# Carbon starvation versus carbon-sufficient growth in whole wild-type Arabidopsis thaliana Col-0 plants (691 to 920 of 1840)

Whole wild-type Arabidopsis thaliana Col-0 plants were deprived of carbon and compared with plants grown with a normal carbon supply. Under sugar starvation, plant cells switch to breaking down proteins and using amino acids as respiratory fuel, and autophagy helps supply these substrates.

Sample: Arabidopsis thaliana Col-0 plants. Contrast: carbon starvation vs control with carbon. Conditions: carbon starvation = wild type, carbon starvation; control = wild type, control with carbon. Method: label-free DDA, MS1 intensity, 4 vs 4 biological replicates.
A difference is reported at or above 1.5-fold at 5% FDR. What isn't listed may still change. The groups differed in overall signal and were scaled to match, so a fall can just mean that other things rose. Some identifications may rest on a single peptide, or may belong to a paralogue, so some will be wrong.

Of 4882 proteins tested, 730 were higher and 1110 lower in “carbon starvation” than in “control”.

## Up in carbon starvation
Glutamine--fructose-6-phosphate aminotransferase [isomerizing] 1 (GFAT1) [Q9LIP9]: 2.1x, 4/4 agree, q=0.01; Protein farnesyltransferase/geranylgeranyltransferase type-1 subunit alpha (FTA) [Q9LX33]: 2.1x, 4/4 agree, q=0.002; Protein RISC-INTERACTING CLEARING 3'-5' EXORIBONUCLEASE 2 (RICE2) [Q9FNG3]: 2.1x, 4/4 agree, q=0.02; AFP homolog 2 (AFPH2) [Q9SV55]: 2.1x, 4/4 agree, q=0.005; Bifunctional phosphatase IMPL2, chloroplastic (HISN7) [Q6NPM8]: 2.1x, 4/4 agree, q=8e-06; Protein EARLY RESPONSIVE TO DEHYDRATION 15 (ERD15) [Q39096]: 2.1x, 4/4 agree, q=0.0006; Serine carboxypeptidase-like 48 (SCPL48) [Q56WF8]: 2.1x, 4/4 agree, q=2e-05; Vacuolar sorting protein 18 (VPS18) [F4IDS7]: 2.1x, 4/4 agree, q=0.002; Glutathione S-transferase DHAR1, mitochondrial (DHAR1) [Q9FWR4]: 2.1x, 4/4 agree, q=9e-07; Syntaxin-122 (SYP122) [Q9SVC2]: 2.1x, 4/4 agree, q=0.04; secreted aspartic protease 2 (AT1G03220.1): 2.1x, 4/4 agree, q=4e-06; Large ribosomal subunit protein cL38 (PSRP6) [Q9FKP0]: 2.1x, 4/4 agree, q=0.0004; Sirohydrochlorin ferrochelatase, chloroplastic (SIRB) [Q84JH7]: 2.1x, 4/4 agree, q=9e-05; Heat shock 70 kDa protein 8 (HSP70-8) [Q9SKY8]: 2.1x, 4/4 agree, q=0.002; AT4g21110/F7J7_50 (At4g21110) [AT4G21110]: 2x, 4/4 agree, q=8e-06; HIPL1 protein (HIPL1) [Q9SSG3]: 2x, 4/4 agree, q=2e-05; Acid beta-fructofuranosidase 4, vacuolar (BFRUCT4) [Q39041]: 2x, 4/4 agree, q=7e-07.
Soluble inorganic pyrophosphatase 3 (PPA3) [O82793]: 2x, 4/4 agree, q=0.003; Methylesterase 1 (MES1) [Q8S8S9]: 2x, 4/4 agree, q=0.0008; Cathepsin B-like protease 3 (CATHB3) [Q94K85]: 2x, 4/4 agree, q=2e-06; Protein LIKE EARLY STARVATION, chloroplastic (LESV) [Q5EAH9]: 2x, 4/4 agree, q=0.0002; Sm-like protein LSM7 (LSM7) [Q9SI54]: 2x, 4/4 agree, q=0.01; Serine/threonine-protein kinase SRK2I (SRK2I) [Q39193]: 2x, 4/4 agree, q=0.0007; At4g32870 (At4g32870) [AT4G32870]: 2x, 4/4 agree, q=0.04; Hevein-like preproprotein (HEL) [P43082]: 2x, 4/4 agree, q=3e-06; 2-oxoglutarate (2OG) and Fe(II)-dependent oxygenase superfamily protein (At4g16770) [AT4G16770]: 2x, 4/4 agree, q=0.004; Catalase-3 (CAT3) [Q42547]: 2x, 4/4 agree, q=4e-06; Protein EXORDIUM-like 2 (EXL2) [Q9FE06]: 2x, 4/4 agree, q=0.001; ARM repeat superfamily protein (At3g08947) [AT3G08947]: 2x, 4/4 agree, q=0.008; Uricase (At2g26230) [O04420]: 2x, 4/4 agree, q=1e-05; MD-2-related lipid-recognition protein 3 (ML3) [Q9FF98]: 2x, 4/4 agree, q=2e-07; D-3-phosphoglycerate dehydrogenase 3, chloroplastic (PGDH3) [Q9LT69]: 2x, 4/4 agree, q=0.004; Phenolic glucoside malonyltransferase 1 (PMAT1) [Q940Z5]: 2x, 4/4 agree, q=0.004; 14-3-3-like protein GF14 iota (GRF12) [Q9C5W6]: 2x, 4/4 agree, q=0.02.
Probable inactive histone-lysine N-methyltransferase SUVR2 (SUVR2) [Q9FNC7]: 2x, 4/4 agree, q=0.02; Costars family protein At4g33640 (At4g33640) [Q8LBN7]: 2x, 4/4 agree, q=0.0007; Sucrose synthase 4 (SUS4) [Q9LXL5]: 2x, 4/4 agree, q=0.0002; cytosolic heme (tetrapyrrole) binding protein 1, haem-binding protein 1 (AT1G17100.1): 2x, 4/4 agree, q=6e-06; Peroxidase 22 (PER22) [P24102]: 2x, 4/4 agree, q=0.0008; ACETYLATED INTERACTING PROTEIN 1 (AT3G09980.1): 2x, 4/4 agree, q=0.0007; 1-aminocyclopropane-1-carboxylate oxidase homolog 5 (2A6) [Q43383]: 2x, 4/4 agree, q=0.01; Probable choline kinase 1 (CK1) [Q9M9H6]: 2x, 4/4 agree, q=0.0004; glucose-6-phosphate 1-epimerase (At5g66530) [AT5G66530]: 2x, 4/4 agree, q=5e-06; NDR1/HIN1-like protein 3 (NHL3) [Q9FNH6]: 2x, 4/4 agree, q=0.003; 26S proteasome non-ATPase regulatory subunit 7 homolog B (RPN8B) [Q9C774]: 2x, 4/4 agree, q=3e-05; Nitrilase 3 (NIT3) [P46010]: 2x, 4/4 agree, q=1e-05; 4-hydroxy-tetrahydrodipicolinate reductase 2, chloroplastic (DAPB2) [Q8LB01]: 2x, 4/4 agree, q=0.0001; At4g34150 (At4g34150) [AT4G34150]: 2x, 4/4 agree, q=0.0004; Phosphoglucan phosphatase LSF1, chloroplastic (LSF1) [F4J117]: 2x, 4/4 agree, q=7e-05; nodulin/glutamine synthase-like protein (At3g53180) [AT3G53180]: 2x, 4/4 agree, q=1e-06; Serine carboxypeptidase-like 34 (SCPL34) [Q0WPR4]: 1.9x, 4/4 agree, q=0.005.
6,7-dimethyl-8-ribityllumazine synthase, chloroplastic (At2g44050) [O80575]: 1.9x, 4/4 agree, q=3e-07; Chitin elicitor receptor kinase 1 (CERK1) [A8R7E6]: 1.9x, 4/4 agree, q=0.003; Translation initiation factor IF-1, chloroplastic (At4g11175) [O82499]: 1.9x, 4/4 agree, q=0.007; Protein DELETION OF SUV3 SUPPRESSOR 1(I) (DSS1(I)) [Q9XIR8]: 1.9x, 4/4 agree, q=0.009; Glutathione S-transferase F2 (GSTF2) [P46422]: 1.9x, 4/4 agree, q=6e-05; Ferredoxin-1, chloroplastic (FD1) [O04090]: 1.9x, 4/4 agree, q=0.03; Protein NRT1/ PTR FAMILY 2.11 (NPF2.11) [Q9LV10]: 1.9x, 3/3 agree, q=0.04; Acid beta-fructofuranosidase 3, vacuolar (BFRUCT3) [Q43348]: 1.9x, 4/4 agree, q=9e-07; LysM domain-containing GPI-anchored protein 3 (LYM3) [Q6NPN4]: 1.9x, 4/4 agree, q=0.002; CAP160 protein (At4g25580) [AT4G25580]: 1.9x, 4/4 agree, q=0.002; Probable alpha,alpha-trehalose-phosphate synthase [UDP-forming] 10 (TPS10) [O80738]: 1.9x, 4/4 agree, q=0.0003; Uncharacterized protein At2g34460, chloroplastic (At2g34460) [Q8H124]: 1.9x, 4/4 agree, q=0.001; Membrane-associated protein VIPP1, chloroplastic (VIPP1) [O80796]: 1.9x, 4/4 agree, q=0.02; Probable plastid-lipid-associated protein 9, chloroplastic (PAP9) [Q9M2P7]: 1.9x, 4/4 agree, q=0.02; soluble epoxide hydrolase (At4g02340) [AT4G02340]: 1.9x, 4/4 agree, q=0.0002; Polygalacturonase Clade F 4 (At3g06770) [AT3G06770]: 1.9x, 4/4 agree, q=0.0001; Protein phosphatase 1 regulatory inhibitor subunit PPP1R7 homolog (At5g19680) [Q84WJ9]: 1.9x, 4/4 agree, q=0.03.
Peroxidase 50 (PER50) [Q43731]: 1.9x, 4/4 agree, q=0.003; Plastocyanin major isoform, chloroplastic (DRT112) [P42699]: 1.9x, 4/4 agree, q=0.0001; EARLY FLOWERING 9 (AT5G16260.1): 1.9x, 4/4 agree, q=0.04; Fasciclin-like arabinogalactan protein 13 (FLA13) [Q9FFH6]: 1.9x, 4/4 agree, q=0.0001; Pectinesterase 5 (PME5) [Q5MFV8]: 1.9x, 4/4 agree, q=0.01; At1g77122 (At1g77122) [AT1G77122]: 1.9x, 4/4 agree, q=0.04; Chaperone protein ClpD, chloroplastic (CLPD) [P42762]: 1.9x, 4/4 agree, q=0.003; Probable carbohydrate esterase At4g34215 (At4g34215) [Q8L9J9]: 1.9x, 4/4 agree, q=4e-05; Acyl carrier protein 3, chloroplastic (ACP3) [P25702]: 1.9x, 4/4 agree, q=0.006; UDP-glycosyltransferase 71B5 (UGT71B5) [O23382]: 1.9x, 4/4 agree, q=7e-05; GDSL esterase/lipase At5g14450 (At5g14450) [Q9LY84]: 1.9x, 4/4 agree, q=0.0005; Alpha-N-acetylglucosaminidase (NAGLU) [Q9FNA3]: 1.9x, 4/4 agree, q=0.0009; Prolyl 4-hydroxylase 2 (P4H2) [F4JAU3]: 1.9x, 4/4 agree, q=0.0002; Plastocyanin minor isoform, chloroplastic (PETE) [P11490]: 1.9x, 4/4 agree, q=4e-05; Fe2OG dioxygenase domain-containing protein (At1g35190) [AT1G35190]: 1.9x, 4/4 agree, q=0.001; Acyl carrier protein 2, chloroplastic (ACP2) [P25701]: 1.9x, 4/4 agree, q=0.01; (thale cress) hypothetical protein (At1g52510) [AT1G52510]: 1.9x, 4/4 agree, q=0.005.
Polygalacturonase Clade F 5 (At3g16850) [AT3G16850]: 1.9x, 4/4 agree, q=0.002; Alkaline-phosphatase-like family protein (At4g29680) [AT4G29680]: 1.9x, 4/4 agree, q=4e-06; Conserved oligomeric Golgi complex subunit 3 (COG3) [F4HQ84]: 1.9x, 4/4 agree, q=0.005; Deoxyhypusine synthase (DHS) [Q9FI94]: 1.9x, 4/4 agree, q=0.02; Ornithine aminotransferase, mitochondrial (DELTA-OAT) [Q9FNK4]: 1.9x, 4/4 agree, q=0.0001; (thale cress) hypothetical protein (At4g14930) [AT4G14930]: 1.9x, 4/4 agree, q=7e-05; Protein C2-DOMAIN ABA-RELATED 7 (CAR7) [Q9SSL1]: 1.9x, 4/4 agree, q=0.002; Phosphoenolpyruvate carboxykinase (ATP) 2 (PCK2) [B5X574]: 1.8x, 4/4 agree, q=0.0004; Dihydrofolate synthetase (DHFS) [F4JYE9]: 1.8x, 4/4 agree, q=0.001; MD-2-related lipid-recognition domain-containing protein (At5g23830) [AT5G23830]: 1.8x, 4/4 agree, q=5e-06; Allene oxide cyclase 3, chloroplastic (AOC3) [Q9LS01]: 1.8x, 4/4 agree, q=0.007; Protein DJ-1 homolog A (DJ1A) [Q9FPF0]: 1.8x, 4/4 agree, q=1e-06; Peroxidase 37 (PER37) [Q9LDN9]: 1.8x, 4/4 agree, q=0.007; Beta-glucosidase 16 (BGLU16) [Q9M1D0]: 1.8x, 4/4 agree, q=3e-06; Alcohol dehydrogenase-like protein (At3g26760) [AT3G26760]: 1.8x, 4/4 agree, q=0.0005; 2-Cys peroxiredoxin BAS1, chloroplastic (BAS1) [Q96291]: 1.8x, 4/4 agree, q=4e-06; Phospholipase D delta (PLDDELTA) [Q9C5Y0]: 1.8x, 4/4 agree, q=0.001.
Dormancy-associated protein homolog 1 (DRMH1) [P93017]: 1.8x, 4/4 agree, q=0.01; Ferritin-4, chloroplastic (FER4) [Q9S756]: 1.8x, 4/4 agree, q=2e-05; Tubulin-folding cofactor C (TFCC) [Q9SMR2]: 1.8x, 4/4 agree, q=0.0006; Leucine aminopeptidase 3, chloroplastic (LAP3) [Q8RX72]: 1.8x, 4/4 agree, q=6e-05; TMPIT-like protein (At4g10430) [AT4G10430]: 1.8x, 4/4 agree, q=0.002; Leucine aminopeptidase 2, chloroplastic (LAP2) [Q944P7]: 1.8x, 4/4 agree, q=9e-07; Nudix hydrolase 3 (NUDT3) [Q8L831]: 1.8x, 4/4 agree, q=6e-07; Serine carboxypeptidase-like 26 (SCPL26) [Q9ZQQ0]: 1.8x, 4/4 agree, q=9e-06; Beta-ureidopropionase (PYD3) [Q8H183]: 1.8x, 4/4 agree, q=4e-06; Fasciclin-like arabinogalactan protein 2 (FLA2) [Q9SU13]: 1.8x, 4/4 agree, q=5e-05; AT4G16060.1: 1.8x, 4/4 agree, q=0.0001; 6-phosphogluconolactonase 3, chloroplastic (PGL3) [Q84WW2]: 1.8x, 4/4 agree, q=9e-07; DEK domain-containing chromatin-associated protein 2 (DEK2) [Q84JB7]: 1.8x, 4/4 agree, q=0.02.

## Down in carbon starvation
Thylakoid lumenal 19 kDa protein, chloroplastic (At3g63540) [P82658]: 3x, 4/4 agree, q=9e-07; Transmembrane protein (At5g58100) [AT5G58100]: 3x, 4/4 agree, q=0.005; ATP phosphoribosyltransferase 1, chloroplastic (HISN1A) [Q9S762]: 3x, 4/4 agree, q=1e-06; Transmembrane/coiled-coil protein (DUF726) (At4g36210) [AT4G36210]: 3x, 4/4 agree, q=0.0004; Zinc finger ZPR1-type domain-containing protein (At5g22480) [AT5G22480]: 3x, 4/4 agree, q=1e-06; DEAD-box ATP-dependent RNA helicase 12 (RH12) [Q9M2E0]: 3x, 4/4 agree, q=0.002; Uncharacterized protein (At3g09490) [AT3G09490]: 3x, 4/4 agree, q=0.0006; (thale cress) hypothetical protein (At1g27090) [AT1G27090]: 3x, 4/4 agree, q=3e-06; Pyridoxal phosphate homeostasis protein (At4g26860) [AT4G26860]: 3x, 3/3 agree, q=8e-05; Transcription factor VOZ2 (VOZ2) [Q9SLB9]: 3x, 4/4 agree, q=5e-05; Transcription initiation factor IIF subunit alpha (RAP74) [Q9SU25]: 3x, 4/4 agree, q=0.009; Mitochondrial import inner membrane translocase subunit TIM8 (TIM8) [Q9XGY4]: 2.9x, 4/4 agree, q=0.0001; KH domain-containing protein (At1g33680) [AT1G33680]: 2.9x, 4/4 agree, q=0.002; Photosystem I reaction center subunit IV B, chloroplastic (PSAE2) [Q9S714]: 2.9x, 4/4 agree, q=0.0002; Protein CROWDED NUCLEI 1 (CRWN1) [F4HRT5]: 2.9x, 4/4 agree, q=0.002; At3g15680 (At3g15680) [AT3G15680]: 2.9x, 4/4 agree, q=0.0005; S-adenosyl-L-methionine-dependent methyltransferases superfamily protein (At3g21950) [AT3G21950]: 2.9x, 4/4 agree, q=0.0004; Pentatricopeptide repeat-containing protein MRL1, chloroplastic (MRL1) [Q0WLC6]: 2.9x, 2/2 agree, q=0.04; Cysteine protease XCP1 (XCP1) [O65493]: 2.9x, 4/4 agree, q=0.02.
Uncharacterized protein At5g24690 (At5g24690) [AT5G24690]: 2.9x, 4/4 agree, q=1e-05; Flavin-containing monooxygenase FMO GS-OX1 (FMOGS-OX1) [Q9SS04]: 2.9x, 4/4 agree, q=9e-05; Outer envelope protein 64, chloroplastic (OEP64) [Q9LVH5]: 2.9x, 4/4 agree, q=0.02; Pentatricopeptide repeat-containing protein At1g02150 (At1g02150) [Q8LPS6]: 2.9x, 4/4 agree, q=4e-06; Chlorophyll a-b binding protein 6, chloroplastic (LHCA1) [Q01667]: 2.9x, 4/4 agree, q=8e-05; Bidirectional sugar transporter SWEET11 (SWEET11) [Q9SMM5]: 2.9x, 4/4 agree, q=0.005; Probable small nuclear ribonucleoprotein G (At2g23930) [O82221]: 2.8x, 4/4 agree, q=4e-05; AT5G53820.1: 2.8x, 4/4 agree, q=0.004; Uncharacterized protein At1g25420 (At1g25420) [AT1G25420]: 2.8x, 3/3 agree, q=0.0005; Protein transport protein SEC24 B (SEC24B) [Q9M291]: 2.8x, 4/4 agree, q=0.0003; Importin subunit alpha-9 (IMPA9) [F4KF65]: 2.8x, 4/4 agree, q=0.001; Ubiquitin-conjugating enzyme E2 14 (UBC14) [P42747]: 2.8x, 4/4 agree, q=5e-05; Beta-adaptin-like protein A (BETAA-AD) [Q9LDK9]: 2.8x, 4/4 agree, q=0.009; GDSL esterase/lipase At3g05180 (At3g05180) [Q9MAA1]: 2.8x, 4/4 agree, q=0.007; DNA-directed RNA polymerase subunit beta (rpoB) [P50546]: 2.8x, 4/4 agree, q=0.02; Glutathione S-transferase F12 (GSTF12) [Q9FE46]: 2.8x, 2/2 agree, q=0.002; Protein disulfide-isomerase like 2-2 (PDIL2-2) [Q9MAU6]: 2.8x, 4/4 agree, q=0.007; Stearoyl-[acyl-carrier-protein] 9-desaturase 7, chloroplastic (FAB2) [O22832]: 2.8x, 4/4 agree, q=3e-07; Expressed protein (At2g03510) [AT2G03510]: 2.8x, 3/3 agree, q=0.0005.
Histidine--tRNA ligase, cytoplasmic (At3g02760) [F4IYF8]: 2.8x, 4/4 agree, q=0.0008; Ribonuclease III domain-containing protein RNC1, chloroplastic (RNC1) [Q9SZV0]: 2.8x, 4/4 agree, q=6e-07; DEAD-box ATP-dependent RNA helicase 50 (RH50) [Q8GUG7]: 2.8x, 4/4 agree, q=7e-05; Protein Ycf2 (ycf2-A) [P56786]: 2.8x, 3/3 agree, q=0.003; AP-2 complex subunit mu (AP2M) [O23140]: 2.8x, 4/4 agree, q=0.0005; Beta-adaptin-like protein B (BETAB-AD) [Q9SUS3]: 2.8x, 4/4 agree, q=4e-07; Calcium load-activated calcium channel (At5g06660) [AT5G06660]: 2.8x, 4/4 agree, q=0.0002; DEAD-box ATP-dependent RNA helicase 39 (RH39) [Q56X76]: 2.8x, 4/4 agree, q=0.0008; Transmembrane protein (At1g74675) [AT1G74675]: 2.7x, 4/4 agree, q=0.0001; E3 ubiquitin ligase BIG BROTHER-related (BBR) [Q9LT17]: 2.7x, 4/4 agree, q=0.0001; Probable methyltransferase PMT25 (At2g34300) [Q0WT31]: 2.7x, 4/4 agree, q=0.0004; Glutathione S-transferase 3, mitochondrial (At1g65820) [AT1G65820]: 2.7x, 4/4 agree, q=1e-05; Thioredoxin domain-containing protein PLP3B (PLP3B) [Q8LCV1]: 2.7x, 3/3 agree, q=0.001; Tetratricopeptide repeat (TPR)-like superfamily protein (At5g02590) [AT5G02590]: 2.7x, 4/4 agree, q=0.0002; Protein CHLOROPLAST J-LIKE DOMAIN 1, chloroplastic (CJD1) [Q93WG3]: 2.7x, 4/4 agree, q=0.01; Uncharacterized protein At2g23090 (At2g23090) [O64818]: 2.7x, 4/4 agree, q=6e-05; RRM domain-containing protein (At3g21215) [AT3G21215]: 2.7x, 4/4 agree, q=0.002; F14L17.7 protein (At1g14310) [AT1G14310]: 2.7x, 4/4 agree, q=0.0006; Chloroplastic import inner membrane translocase subunit TIM22-2 (TIM22-2) [Q94EH2]: 2.7x, 4/4 agree, q=3e-05.
Eukaryotic translation initiation factor 3 subunit C (TIF3C1) [O49160]: 2.7x, 4/4 agree, q=0.0007; Signal recognition particle subunit SRP54 3 (SRP-54C) [P49967]: 2.7x, 4/4 agree, q=3e-05; Polyribonucleotide nucleotidyltransferase 2, mitochondrial (PNP2) [Q9S7G6]: 2.7x, 4/4 agree, q=0.003; Non-specific lipid transfer protein GPI-anchored 16 (LTPG16) [Q94AX3]: 2.7x, 2/2 agree, q=0.01; small nuclear ribonucleoprotein associated protein B (At4g20440) [AT4G20440]: 2.7x, 4/4 agree, q=0.0005; TPLATE complex muniscin-like (At5g57460) [AT5G57460]: 2.7x, 4/4 agree, q=0.0003; U-box domain-containing protein 41 (PUB41) [Q0WUF6]: 2.7x, 3/3 agree, q=0.0007; Small nuclear ribonucleoprotein SmD3a (SMD3A) [Q9S7E6]: 2.7x, 4/4 agree, q=0.003; PsbP domain-containing protein 1, chloroplastic (PPD1) [O23403]: 2.7x, 4/4 agree, q=9e-05; Uncharacterized protein At5g22120 (At5g22120) [AT5G22120]: 2.7x, 4/4 agree, q=0.001; Uncharacterized protein At3g49140 (At3g49140) [Q0WMN5]: 2.7x, 4/4 agree, q=0.0006; Clathrin interactor EPSIN 2 (EPSIN2) [Q67YI9]: 2.7x, 4/4 agree, q=0.0004; Ribosomal L18p/L5e family protein (At3g20230) [AT3G20230]: 2.7x, 4/4 agree, q=2e-05; UDP-N-acetylmuramoyl-L-alanyl-D-glutamate--2,6-diaminopimelate ligase MurE homolog, chloroplastic (MURE) [F4I3P9]: 2.7x, 4/4 agree, q=0.0001; Probable nucleolar protein 5-2 (NOP5-2) [Q9MAB3]: 2.7x, 4/4 agree, q=0.0004; Aldehyde dehydrogenase family 3 member F1 (ALDH3F1) [Q70E96]: 2.7x, 4/4 agree, q=0.0001; Protein COFACTOR ASSEMBLY OF COMPLEX C SUBUNIT B CCB1, chloroplastic (CCB1) [Q9LSE4]: 2.7x, 4/4 agree, q=0.01; Translation initiation factor eIF2B subunit gamma (At5g19485) [AT5G19485]: 2.7x, 4/4 agree, q=0.001; AT1G34220.2: 2.7x, 4/4 agree, q=0.0001.
O-fucosyltransferase 27 (OFUT27) [Q8GZ81]: 2.7x, 2/2 agree, q=0.002; Endoplasmin homolog (HSP90-7) [Q9STX5]: 2.7x, 4/4 agree, q=0.0004; Uncharacterized protein At2g30880 (At2g30880) [AT2G30880]: 2.7x, 4/4 agree, q=0.0006; Pre-mRNA-processing-splicing factor 8A (PRP8A) [Q9SSD2]: 2.7x, 4/4 agree, q=0.004; ATP-dependent zinc metalloprotease FTSH 10, mitochondrial (FTSH10) [Q8VZI8]: 2.6x, 4/4 agree, q=0.0006; Heterodimeric geranylgeranyl pyrophosphate synthase large subunit 1, chloroplastic (GGPPS1) [P34802]: 2.6x, 4/4 agree, q=0.0002; pEARLI1-like lipid transfer protein 1 (AZI1) [Q9SU35]: 2.6x, 2/2 agree, q=0.01; DDT domain-containing protein PTM (PTM) [F4JYC8]: 2.6x, 3/3 agree, q=0.04; Magnesium-chelatase subunit ChlI-1, chloroplastic (CHLI1) [P16127]: 2.6x, 4/4 agree, q=2e-07; Cytochrome B5-like protein (CB5LP) [O22704]: 2.6x, 4/4 agree, q=8e-05; PYK10-binding protein 1 (PBP1) [O04314]: 2.6x, 4/4 agree, q=0.0002; AT3G01740.1: 2.6x, 4/4 agree, q=0.008; Lon domain-containing protein 1 (AT1G19740.1): 2.6x, 4/4 agree, q=0.009; ABC transporter G family member 34 (ABCG34) [Q7PC87]: 2.6x, 4/4 agree, q=0.002; 29 kDa ribonucleoprotein, chloroplastic (CP29A) [Q43349]: 2.6x, 4/4 agree, q=6e-06; Ascorbate transporter, chloroplastic (PHT4;4) [Q8GX78]: 2.6x, 4/4 agree, q=0.002; AP-4 complex subunit sigma (At2g19790) [O82201]: 2.6x, 4/4 agree, q=0.0008; Small nuclear ribonucleoprotein Sm D2 (At2g47640) [AT2G47640]: 2.6x, 4/4 agree, q=0.0003; embryo defective 2004 (At1g10510) [AT1G10510]: 2.6x, 4/4 agree, q=0.04.
HnRNP-like protein (At4g26650) [AT4G26650]: 2.6x, 4/4 agree, q=4e-05; (thale cress) hypothetical protein (At3g17300) [AT3G17300]: 2.6x, 4/4 agree, q=0.0003; FAD/NAD(P)-binding oxidoreductase family protein (At1g56000) [AT1G56000]: 2.6x, 4/4 agree, q=0.006; Jacalin-related lectin 33 (JAL33) [O04311]: 2.6x, 4/4 agree, q=0.0009; ARM repeat superfamily protein (At5g36230) [AT5G36230]: 2.6x, 4/4 agree, q=0.0002; Photosystem I assembly factor PSA3, chloroplastic (PSA3) [Q9M3C6]: 2.6x, 4/4 agree, q=3e-05; Translation initiation factor IF3-2, chloroplastic (IF3-2) [O82234]: 2.6x, 4/4 agree, q=9e-05; Protein CELLULOSE SYNTHASE INTERACTIVE 1 (CSI1) [F4IIM1]: 2.6x, 4/4 agree, q=2e-05; Small nuclear ribonucleoprotein SmD3b (SMD3B) [Q9LM92]: 2.6x, 4/4 agree, q=0.003; Signal peptidase complex subunit 2 (At2g39960) [P58684]: 2.6x, 4/4 agree, q=0.0007; AT5g23390/T32G24_2 (At5g23390) [AT5G23390]: 2.6x, 3/3 agree, q=0.002; evolutionarily conserved C-terminal region 5 (At3g13060) [AT3G13060]: 2.6x, 4/4 agree, q=4e-05; Protein PLASTID TRANSCRIPTIONALLY ACTIVE 14 (PTAC14) [Q84JF5]: 2.5x, 4/4 agree, q=0.003; NADH dehydrogenase [ubiquinone] 1 beta subcomplex subunit 8, mitochondrial (At5g47570) [Q9FGK0]: 2.5x, 4/4 agree, q=2e-06; Threonine--tRNA ligase, chloroplastic/mitochondrial 2 (EMB2761) [F4IFC5]: 2.5x, 4/4 agree, q=0.001; light harvesting complex photosystem II subunit 6 (AT1G15820.1): 2.5x, 4/4 agree, q=0.0005; RNA-binding NOB1-like protein (NOB1) [Q9FLL1]: 2.5x, 4/4 agree, q=8e-05; Probable histone H2A.5 (At5g27670) [Q94F49]: 2.5x, 3/3 agree, q=0.01; Uncharacterized protein At3g08030 (At3g08030) [AT3G08030]: 2.5x, 4/4 agree, q=1e-06.
PSI-INTERACTING ROOT-CELL ENRICHED 3 (At5g52420) [AT5G52420]: 2.5x, 4/4 agree, q=0.002.